**LMO3 (LIM domain only protein 3) in Mus musculus [Q8BZL8]**

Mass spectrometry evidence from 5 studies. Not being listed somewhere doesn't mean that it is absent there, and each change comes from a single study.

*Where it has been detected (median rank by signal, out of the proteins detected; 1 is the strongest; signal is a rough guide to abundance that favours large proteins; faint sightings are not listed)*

• primary neurons | no. 4400 of 9200 (1 study)
• embryonic cerebral cortex | no. 3500 of 5300 (1 study)
• hippocampal neurons | no. 4800 of 8000 (1 study)

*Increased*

• E15.5 vs E14 — neocortex lysate of CD-1 mice — 2.1× (n=3)

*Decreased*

• 4 weeks vs 1 week of age — brain of C57BL/6J mice — 1.7× (n=9)